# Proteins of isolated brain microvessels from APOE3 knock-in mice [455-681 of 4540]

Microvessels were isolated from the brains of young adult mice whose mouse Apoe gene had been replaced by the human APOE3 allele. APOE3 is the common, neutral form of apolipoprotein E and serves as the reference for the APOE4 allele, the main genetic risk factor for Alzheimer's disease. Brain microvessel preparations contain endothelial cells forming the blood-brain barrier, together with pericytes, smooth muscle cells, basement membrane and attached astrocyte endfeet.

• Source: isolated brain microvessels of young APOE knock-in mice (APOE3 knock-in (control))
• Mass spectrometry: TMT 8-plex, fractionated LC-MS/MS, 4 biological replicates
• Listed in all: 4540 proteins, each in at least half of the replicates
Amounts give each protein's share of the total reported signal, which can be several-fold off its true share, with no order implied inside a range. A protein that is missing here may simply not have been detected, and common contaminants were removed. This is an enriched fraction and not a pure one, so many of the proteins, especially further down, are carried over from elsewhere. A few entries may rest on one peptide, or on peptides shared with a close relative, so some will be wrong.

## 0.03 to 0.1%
Aars1; Abcc9; Acly; Acot2; Acsl6; Actr1a; Actr3; Adcy4; Add3; Ahcyl1; Aifm1; Ak3; Alcam; Aldh3a2; Aldh4a1; Aldh7a1; Alpl; Ano1; Anxa1; Ap1m1; Api5; Apmap; Apoa1; Arglu1; Arhgdia; Arhgef17; Arl6ip5; Atp2a3.
Atp5pb; Btf3l4; Camkv; Cand1; Cap1; Capn2; Cat; Cbr2; Cbx1; Ccar1; Cd2ap; Cd34; Cdc5l; Chchd3; Cherp; Clint1; Clip2; Cltb; Col14a1; Col6a1; Col6a2; Copa; Cox4i1; Cox5b; Cpne1; Cpt1a; Crip2; Crocc.
Csnk2a1; Cyfip1; Cyp20a1; Cyp2d22; D8Ertd738e; Daam2; Dab2ip; Dars1; Dctn2; Ddost; Ddx1; Ddx3x; Dhrs7; Dlst; Dnajc13; Dtna; Dynll2; Eftud2; Eif2s2; Eif3b; Eif3k; Eif4g1; Eif5b; Elob; Entpd1; Erlin2; Etfb; Etfdh.
Exoc5; Fgb; Fmo1; Fus; Fyn; Gnaq; Golga5; H2-D1; H2az2; Hexb; Hmga1; Hmgb2; Hmgn1; Hnrnpa1; Hnrnpf; Hnrnpl; Hsp90aa1; Hspa12b; Hspa4; Huwe1; Iars2; Idh2; Ighm; Inf2; Irag1; Itsn1; Kank2; Kank4.
Khdrbs1; Khsrp; Kidins220; Kpnb1; Lbr; Letm1; Lima1; Ly75; Macroh2a2; Magi3; Magohb; Maob; Map2; Mecp2; Mpp2; Mprip; Mrc1; Mtarc2; Mtco2; Mvp; Myo5a; Naalad2; Napg; Ndufa10; Ndufa4; Ndufv1; Nefm; Nherf2.
Niban2; Nop56; Nova2; Ocln; Opa1; Palld; Pdgfrb; Picalm; Pitrm1; Plcb3; Plcg1; Plxnb1; Pmpca; Podxl; Polr2b; Por; Ppm1g; Ppp1r12c; Prkar2a; Prkar2b; Psmc2; Psmd1; Psmd11; Ptk2; Ptprb; Ptprm; Pycr2; Pzp.
Rabgap1; Ralgapa1; Ranbp2; Rap1a; Rbbp4; Rbm25; Reep5; Rnf20; Rpl10; Rpl35; Rpl7; Rps10; Rps11; Rps2; Rps6; Rpsa; Rsu1; S100a13; Safb; Samm50; Sbf1; Sdhb; Septin4; Septin9; Serbp1; Sf3a1; Sf3a3; Sf3b3.
Shroom4; Smg1; Snrpa; Sntb1; Snx5; Snx6; Sod2; Srgap2; Sri; Srp72; St13; Stx7; Stxbp1; Stxbp3; Sun1; Supt6h; Tcerg1; Tcp1; Tek; Tgm2; Tomm70; Trappc13; Tufm; U2af2; Uba2; Uqcrfs1; Usp7; Vdac1.
Vwa1; Wasf2; Znf512.